# Vitis vinifera psaA, Photosystem I P700 chlorophyll a apoprotein A1

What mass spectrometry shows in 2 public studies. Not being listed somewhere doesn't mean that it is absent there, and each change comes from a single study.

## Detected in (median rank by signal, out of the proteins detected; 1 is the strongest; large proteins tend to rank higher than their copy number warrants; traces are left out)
• young leaf (Vitis vinifera with Grapevine red blotch virus): rank 23 of 2400 (1 study)
• young leaf: rank 24 of 2400 (1 study)
• leaf (Vitis vinifera with Grapevine red blotch virus): rank 86 of 3000 (1 study)
• leaf: rank 97 of 2900 (1 study)
• leaf petiole (Vitis vinifera with Grapevine red blotch virus): rank 380 of 4000 (1 study)
• leaf petiole: rank 390 of 3900 (1 study)
• berry mesocarp: rank 370 of 1400 (1 study)

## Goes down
• veraison vs pre-veraison — berry mesocarp of Niagara Rosada grapevine — 2× (n=3)
• post-veraison vs pre-veraison — berry mesocarp of Niagara Rosada grapevine — 2.3× (n=3)